Phosphorylase b kinase regulatory subunit (ROHU_015029), Labeo rohita [A0A498NR97]

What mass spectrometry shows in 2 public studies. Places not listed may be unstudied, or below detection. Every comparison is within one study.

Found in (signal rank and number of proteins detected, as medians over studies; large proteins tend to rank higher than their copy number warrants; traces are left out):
* kidney (Labeo rohita with Edwardsiella tarda) — rank 14 of 660 (1 study)
* intestine — rank 31 of 2000 (1 study)
* kidney — rank 21 of 820 (1 study)